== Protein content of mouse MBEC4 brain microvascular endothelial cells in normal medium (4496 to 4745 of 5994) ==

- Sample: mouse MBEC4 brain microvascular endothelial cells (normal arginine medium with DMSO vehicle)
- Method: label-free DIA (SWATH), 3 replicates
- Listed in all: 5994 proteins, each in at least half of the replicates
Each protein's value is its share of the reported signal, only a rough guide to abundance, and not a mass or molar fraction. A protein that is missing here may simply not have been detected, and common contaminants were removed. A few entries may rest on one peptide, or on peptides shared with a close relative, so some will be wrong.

4496. Raf1, RAF proto-oncogene serine/threonine-protein kinase: 18 ppm
4497. Nfat5, Nuclear factor of activated T-cells 5: 18 ppm
4498. Brat1, Integrator complex assembly factor BRAT1: 18 ppm
4499. Helq, Helicase POLQ-like: 18 ppm
4500. Ubr3, E3 ubiquitin-protein ligase UBR3: 18 ppm
4501. Cdan1, Codanin-1: 18 ppm
4502. Nme7, Nucleoside diphosphate kinase homolog 7: 18 ppm
4503. Apbb2, Amyloid beta precursor protein binding family B member 2: 18 ppm
4504. Ctdnep1, CTD nuclear envelope phosphatase 1: 18 ppm
4505. Ube2t, Ubiquitin-conjugating enzyme E2 T: 18 ppm
4506. Med12, Mediator of RNA polymerase II transcription subunit 12: 18 ppm
4507. Xpo6, Exportin-6: 18 ppm
4508. Tbcel, Tubulin-specific chaperone cofactor E-like protein: 18 ppm
4509. Gosr1, Golgi SNAP receptor complex member 1: 18 ppm
4510. Rdh14, Retinol dehydrogenase 14: 18 ppm
4511. Cnnm4, Metal transporter CNNM4: 18 ppm
4512. Rex1bd, Required for excision 1-B domain-containing protein: 18 ppm
4513. Retreg3, Reticulophagy regulator 3: 18 ppm
4514. Glt8d1, Glycosyltransferase 8 domain-containing protein 1: 18 ppm
4515. Wdr90, WD repeat-containing protein 90: 18 ppm
4516. Pank1/Pank3, Pantothenate kinase 1: 18 ppm
4517. Pax3, Paired box protein Pax-3: 18 ppm
4518. Guk1, Guanylate kinase: 18 ppm
4519. Septin10, Septin-10: 18 ppm
4520. Slc6a8, Sodium- and chloride-dependent creatine transporter 1: 18 ppm
4521. Znf787, Zinc finger protein 787: 18 ppm
4522. Dvl2, Segment polarity protein dishevelled homolog DVL-2: 18 ppm
4523. Ccm2, Cerebral cavernous malformations protein 2 homolog: 18 ppm
4524. Rabac1, Prenylated Rab acceptor protein 1: 18 ppm
4525. Sh3kbp1, SH3 domain-containing kinase-binding protein 1: 18 ppm
4526. Fkbp14, Peptidyl-prolyl cis-trans isomerase FKBP14: 18 ppm
4527. Egln1, Egl nine homolog 1: 18 ppm
4528. Pdlim2, PDZ and LIM domain protein 2: 18 ppm
4529. Dyrk1a, Dual specificity tyrosine-phosphorylation-regulated kinase 1A: 18 ppm
4530. Fastkd2, FAST kinase domain-containing protein 2, mitochondrial: 18 ppm
4531. Cxxc1, CXXC-type zinc finger protein 1: 18 ppm
4532. Sfswap, Splicing factor, suppressor of white-apricot homolog: 18 ppm
4533. Atp2b2, Plasma membrane calcium-transporting ATPase 2: 18 ppm
4534. Ccdc174, Coiled-coil domain-containing protein 174: 18 ppm
4535. Sirt2, NAD-dependent protein deacetylase sirtuin-2: 18 ppm
4536. Vipas39, Spermatogenesis-defective protein 39 homolog: 18 ppm
4537. Synrg, Synergin gamma: 18 ppm
4538. Srcap, Snf2-related CREBBP activator protein: 18 ppm
4539. Git1, ARF GTPase-activating protein GIT1: 18 ppm
4540. Mrps24, Small ribosomal subunit protein uS3m: 18 ppm
4541. Nepro, Nucleolus and neural progenitor protein: 18 ppm
4542. Polr1b, DNA-directed RNA polymerase I subunit RPA2: 18 ppm
4543. Plk1, Serine/threonine-protein kinase PLK1: 18 ppm
4544. Polr3f, DNA-directed RNA polymerase III subunit RPC6: 18 ppm
4545. Tp53rkb, EKC/KEOPS complex subunit Tp53rkb: 18 ppm
4546. Cyfip2, Cytoplasmic FMR1-interacting protein 2: 18 ppm
4547. Aplf, Aprataxin and PNK-like factor: 18 ppm
4548. Psmc3ip, Homologous-pairing protein 2 homolog: 18 ppm
4549. Fanci, Fanconi anemia group I protein homolog: 18 ppm
4550. Adnp2, Activity-dependent neuroprotector homeobox protein 2: 18 ppm
4551. Sra1, Steroid receptor RNA activator 1: 18 ppm
4552. Dgat1, Diacylglycerol O-acyltransferase 1: 18 ppm
4553. Rnf11, RING finger protein 11: 18 ppm
4554. Taf15, TAF15 RNA polymerase II, TATA box binding protein (TBP)-associated factor: 18 ppm
4555. Acot8, Acyl-coenzyme A thioesterase 8: 18 ppm
4556. Nusap1, Nucleolar and spindle-associated protein 1: 18 ppm
4557. Tax1bp1, Tax1-binding protein 1 homolog: 18 ppm
4558. Mecp2, Methyl-CpG-binding protein 2: 18 ppm
4559. Boll, Protein boule-like: 18 ppm
4560. Adar, Double-stranded RNA-specific adenosine deaminase: 18 ppm
4561. Tarbp2, RISC-loading complex subunit TARBP2: 18 ppm
4562. H6pd, GDH/6PGL endoplasmic bifunctional protein: 18 ppm
4563. Atp9b, Probable phospholipid-transporting ATPase IIB: 18 ppm
4564. Rbm38, RNA-binding protein 38: 18 ppm
4565. Cdca8, Borealin: 18 ppm
4566. Ube2b, Ubiquitin-conjugating enzyme E2 B: 18 ppm
4567. Gypc, Glycophorin-C: 18 ppm
4568. Pdk2, [Pyruvate dehydrogenase (acetyl-transferring)] kinase isozyme 2, mitochondrial: 18 ppm
4569. Slc30a5, Proton-coupled zinc antiporter SLC30A5: 18 ppm
4570. Qrsl1, Glutamyl-tRNA(Gln) amidotransferase subunit A, mitochondrial: 17 ppm
4571. Itpr1, Inositol 1,4,5-trisphosphate-gated calcium channel ITPR1: 17 ppm
4572. Wdr13, WD repeat-containing protein 13: 17 ppm
4573. Cdkn2a, Tumor suppressor ARF: 17 ppm
4574. Herpud1, Homocysteine-responsive endoplasmic reticulum-resident ubiquitin-like domain member 1 protein: 17 ppm
4575. Taf2, Transcription initiation factor TFIID subunit 2: 17 ppm
4576. Brd1, Bromodomain-containing protein 1: 17 ppm
4577. Usp12/Usp46, Ubiquitin carboxyl-terminal hydrolase 12: 17 ppm
4578. Tmem87a, Transmembrane protein 87A: 17 ppm
4579. Ipo13, Importin-13: 17 ppm
4580. Prcp, Lysosomal Pro-X carboxypeptidase: 17 ppm
4581. Irf2bp1, Interferon regulatory factor 2-binding protein 1: 17 ppm
4582. Cgas, Cyclic GMP-AMP synthase: 17 ppm
4583. Cpeb4/Cpeb3/Cpeb2, Cytoplasmic polyadenylation element-binding protein 4: 17 ppm
4584. Pacsin3, Protein kinase C and casein kinase II substrate protein 3: 17 ppm
4585. Vps37b, Vacuolar protein sorting-associated protein 37B: 17 ppm
4586. Ifrd1, Interferon-related developmental regulator 1: 17 ppm
4587. Zcchc4, rRNA N(6)-adenosine-methyltransferase ZCCHC4: 17 ppm
4588. Llgl2, LLGL scribble cell polarity complex component 2: 17 ppm
4589. Sh3bp4, SH3 domain-binding protein 4: 17 ppm
4590. Vps37c, Vacuolar protein sorting-associated protein 37C: 17 ppm
4591. Cic, Protein capicua homolog: 17 ppm
4592. Rdh13, Retinol dehydrogenase 13: 17 ppm
4593. Polr1h, DNA-directed RNA polymerase I subunit RPA12: 17 ppm
4594. Mipep, Mitochondrial intermediate peptidase: 17 ppm
4595. Smarcd1, SWI/SNF-related matrix-associated actin-dependent regulator of chromatin subfamily D member 1: 17 ppm
4596. Il22ra1, Interleukin-22 receptor subunit alpha-1: 17 ppm
4597. Jak1, Tyrosine-protein kinase JAK1: 17 ppm
4598. Znhit3, Zinc finger HIT domain-containing protein 3: 17 ppm
4599. Mtif2, Translation initiation factor IF-2, mitochondrial: 17 ppm
4600. Get1, Guided entry of tail-anchored proteins factor 1: 17 ppm
4601. Mettl3, N(6)-adenosine-methyltransferase catalytic subunit METTL3: 17 ppm
4602. Cd74, H-2 class II histocompatibility antigen gamma chain: 17 ppm
4603. Gne, Bifunctional UDP-N-acetylglucosamine 2-epimerase/N-acetylmannosamine kinase: 17 ppm
4604. Mapk8, Mitogen-activated protein kinase 8: 17 ppm
4605. Mars2, Methionine--tRNA ligase, mitochondrial: 17 ppm
4606. Srfbp1, Serum response factor-binding protein 1: 17 ppm
4607. Dmxl1, DmX-like protein 1: 17 ppm
4608. Cpq, Carboxypeptidase Q: 17 ppm
4609. Katna1, Katanin p60 ATPase-containing subunit A1: 17 ppm
4610. Med13, Mediator of RNA polymerase II transcription subunit 13: 17 ppm
4611. Aftph, Aftiphilin: 17 ppm
4612. Exosc2, Exosome complex component RRP4: 17 ppm
4613. Itgb5, Integrin beta-5: 17 ppm
4614. Gspt2, Eukaryotic peptide chain release factor GTP-binding subunit ERF3B: 17 ppm
4615. Abhd4, (Lyso)-N-acylphosphatidylethanolamine lipase: 17 ppm
4616. Yeats4, YEATS domain-containing protein 4: 17 ppm
4617. Prmt9, Protein arginine N-methyltransferase 9: 17 ppm
4618. Gtpbp10, GTP-binding protein 10: 17 ppm
4619. Pikfyve, 1-phosphatidylinositol 3-phosphate 5-kinase: 17 ppm
4620. Ptpn21, Tyrosine-protein phosphatase non-receptor type 21: 17 ppm
4621. Ppp2r5a, Serine/threonine-protein phosphatase 2A 56 kDa regulatory subunit alpha isoform: 17 ppm
4622. Aamdc, Mth938 domain-containing protein: 17 ppm
4623. Hebp1, Heme-binding protein 1: 17 ppm
4624. Micu1, Calcium uptake protein 1, mitochondrial: 17 ppm
4625. Arhgef12, Rho guanine nucleotide exchange factor 12: 17 ppm
4626. B4galt5, Beta-1,4-galactosyltransferase 5: 17 ppm
4627. Tbc1d22a, TBC1 domain family member 22A: 17 ppm
4628. Q5EBG8, Uncharacterized protein C1orf50 homolog: 17 ppm
4629. Bet1l, BET1-like protein: 17 ppm
4630. Morc3, MORC family CW-type zinc finger protein 3: 17 ppm
4631. Paat, ATPase PAAT: 17 ppm
4632. Ppp1r11, E3 ubiquitin-protein ligase PPP1R11: 17 ppm
4633. Pop4, Ribonuclease P protein subunit p29: 17 ppm
4634. Tent2, Poly(A) RNA polymerase GLD2: 17 ppm
4635. Pias4, E3 SUMO-protein ligase PIAS4: 17 ppm
4636. Clip2, CAP-Gly domain-containing linker protein 2: 17 ppm
4637. Bmp2k, BMP-2-inducible protein kinase: 17 ppm
4638. Nrbf2, Nuclear receptor-binding factor 2: 17 ppm
4639. Smg9, Nonsense-mediated mRNA decay factor SMG9: 17 ppm
4640. Edem3, ER degradation-enhancing alpha-mannosidase-like protein 3: 17 ppm
4641. Pxk, PX domain-containing protein kinase-like protein: 17 ppm
4642. Trio, Triple functional domain protein: 17 ppm
4643. Nol7, U3 small nucleolar RNA-associated protein NOL7: 17 ppm
4644. Pus3, tRNA pseudouridine(38/39) synthase: 17 ppm
4645. Naa16, N-alpha-acetyltransferase 16, NatA auxiliary subunit: 17 ppm
4646. Nfatc2ip, NFATC2-interacting protein: 17 ppm
4647. Galc, Galactocerebrosidase: 17 ppm
4648. Ap3m2, AP-3 complex subunit mu-2: 17 ppm
4649. Alg3, Dol-P-Man:Man(5)GlcNAc(2)-PP-Dol alpha-1,3-mannosyltransferase: 17 ppm
4650. Nfx1, Transcriptional repressor NF-X1: 17 ppm
4651. Ntpcr, Cancer-related nucleoside-triphosphatase homolog: 17 ppm
4652. Lmbrd1, Lysosomal cobalamin transport escort protein LMBD1: 17 ppm
4653. Trappc10, Trafficking protein particle complex subunit 10: 17 ppm
4654. Mea1, Male-enhanced antigen 1: 17 ppm
4655. Chkb, Choline/ethanolamine kinase: 17 ppm
4656. Gpat4, Glycerol-3-phosphate acyltransferase 4: 17 ppm
4657. Vps13a, Intermembrane lipid transfer protein VPS13A: 17 ppm
4658. Syne2, Nesprin-2: 17 ppm
4659. Smc6, Structural maintenance of chromosomes protein 6: 17 ppm
4660. Vrk2, Serine/threonine-protein kinase VRK2: 17 ppm
4661. Adam15, Disintegrin and metalloproteinase domain-containing protein 15: 17 ppm
4662. Ift25, Intraflagellar transport protein 25 homolog: 17 ppm
4663. Cog2, Conserved oligomeric Golgi complex subunit 2: 17 ppm
4664. Ankrd52, Serine/threonine-protein phosphatase 6 regulatory ankyrin repeat subunit C: 17 ppm
4665. Tcf19, Transcription factor 19-like protein: 17 ppm
4666. Lrrc8a, Volume-regulated anion channel subunit LRRC8A: 17 ppm
4667. Ogdhl, oxoglutarate dehydrogenase (succinyl-transferring): 17 ppm
4668. Sesn2, Sestrin-2: 17 ppm
4669. Spin1, Spindlin-1: 17 ppm
4670. Pbp2, Phosphatidylethanolamine-binding protein 2: 17 ppm
4671. Trappc12, Trafficking protein particle complex subunit 12: 17 ppm
4672. Camk2d, Calcium/calmodulin-dependent protein kinase type II subunit delta: 17 ppm
4673. Fstl1, Follistatin-related protein 1: 17 ppm
4674. Tmem9, Proton-transporting V-type ATPase complex assembly regulator TMEM9: 17 ppm
4675. Manba, Beta-mannosidase: 17 ppm
4676. Tpbg, Trophoblast glycoprotein: 17 ppm
4677. Vps53, Vacuolar protein sorting-associated protein 53 homolog: 17 ppm
4678. Frmd8, FERM domain-containing protein 8: 16 ppm
4679. Clcc1, Chloride channel CLIC-like protein 1: 16 ppm
4680. Clptm1l, Lipid scramblase CLPTM1L: 16 ppm
4681. Gale, UDP-glucose 4-epimerase: 16 ppm
4682. Osbpl1a, Oxysterol-binding protein-related protein 1: 16 ppm
4683. Nfkbib, NF-kappa-B inhibitor beta: 16 ppm
4684. Tmem201, Transmembrane protein 201: 16 ppm
4685. Mbtps1, Membrane-bound transcription factor site-1 protease: 16 ppm
4686. Uqcc2, Ubiquinol-cytochrome c reductase complex assembly factor 2: 16 ppm
4687. Gde1, Glycerophosphodiester phosphodiesterase 1: 16 ppm
4688. Epn1, Epsin-1: 16 ppm
4689. Cav2, Caveolin-2: 16 ppm
4690. Dhx35, RNA helicase: 16 ppm
4691. Znf330, Zinc finger protein 330: 16 ppm
4692. Tnrc6b, Trinucleotide repeat-containing gene 6B protein: 16 ppm
4693. Bloc1s1, Biogenesis of lysosome-related organelles complex 1 subunit 1: 16 ppm
4694. Syk, Tyrosine-protein kinase SYK: 16 ppm
4695. Gm32717, Predicted gene, 32717: 16 ppm
4696. Ccdc137, Coiled-coil domain-containing protein 137: 16 ppm
4697. Limd1, LIM domain-containing protein 1: 16 ppm
4698. Mastl, Serine/threonine-protein kinase greatwall: 16 ppm
4699. Fzd2, Frizzled-2: 16 ppm
4700. Odr4, Protein odr-4 homolog: 16 ppm
4701. Fadd, FAS-associated death domain protein: 16 ppm
4702. Sdc3, Syndecan-3: 16 ppm
4703. Smad4, Mothers against decapentaplegic homolog 4: 16 ppm
4704. Lgals8, Galectin-8: 16 ppm
4705. Plekha5, Pleckstrin homology domain containing, family A member 5: 16 ppm
4706. Epg5, Ectopic P granules protein 5 homolog: 16 ppm
4707. Pan2, PAN2-PAN3 deadenylation complex catalytic subunit Pan2: 16 ppm
4708. Rnf13, E3 ubiquitin-protein ligase RNF13: 16 ppm
4709. Znf385a, Zinc finger protein 385A: 16 ppm
4710. Mgat1, Alpha-1,3-mannosyl-glycoprotein 2-beta-N-acetylglucosaminyltransferase: 16 ppm
4711. Hmgxb4, HMG box domain containing 4: 16 ppm
4712. Nanp, N-acylneuraminate-9-phosphatase: 16 ppm
4713. Med30, Mediator of RNA polymerase II transcription subunit 30: 16 ppm
4714. Ezh1, Histone-lysine N-methyltransferase EZH1: 16 ppm
4715. Cfap418, Cilia- and flagella-associated protein 418: 16 ppm
4716. Mrfap1, MORF4 family-associated protein 1: 16 ppm
4717. Paxip1, PAX-interacting protein 1: 16 ppm
4718. Arhgef40, Rho guanine nucleotide exchange factor 40: 16 ppm
4719. Kdm5c, Lysine-specific demethylase 5C: 16 ppm
4720. Ppp6r1, Serine/threonine-protein phosphatase 6 regulatory subunit 1: 16 ppm
4721. Ankmy2, Ankyrin repeat and MYND domain-containing protein 2: 16 ppm
4722. Scfd2, Sec1 family domain-containing protein 2: 16 ppm
4723. Usp25, Ubiquitin carboxyl-terminal hydrolase 25: 16 ppm
4724. Slc20a2, Sodium-dependent phosphate transporter 2: 16 ppm
4725. Acbd5, Acyl-CoA-binding domain-containing protein 5: 16 ppm
4726. Epn2, Epsin-2: 16 ppm
4727. Abhd13, Protein ABHD13: 16 ppm
4728. Ttl, Tubulin--tyrosine ligase: 16 ppm
4729. Stx6, Syntaxin-6: 16 ppm
4730. Ndufaf5, Arginine-hydroxylase NDUFAF5, mitochondrial: 16 ppm
4731. Relb, Transcription factor RelB: 16 ppm
4732. Prcc, Papillary Renal Cell carcinoma (Translocation-associated): 16 ppm
4733. Lzts2, Leucine zipper putative tumor suppressor 2: 16 ppm
4734. Tp53bp2, Apoptosis-stimulating of p53 protein 2: 16 ppm
4735. Ssbp3/Ssbp2, Single-stranded DNA-binding protein 3: 16 ppm
4736. Mideas, Mitotic deacetylase associated SANT domain protein: 16 ppm
4737. Fbxo3, F-box only protein 3: 16 ppm
4738. Nr2c1, Nuclear receptor subfamily 2 group C member 1: 16 ppm
4739. Zc3h7a, Zinc finger CCCH type containing 7 A: 16 ppm
4740. Zmym3, Zinc finger MYM-type protein 3: 16 ppm
4741. Plaat3, Phospholipase A and acyltransferase 3: 16 ppm
4742. Smurf2, E3 ubiquitin-protein ligase SMURF2: 16 ppm
4743. Mapk8ip3, C-Jun-amino-terminal kinase-interacting protein 3: 16 ppm
4744. Mrpl27, Large ribosomal subunit protein bL27m: 16 ppm
4745. Unk, RING finger protein unkempt homolog: 16 ppm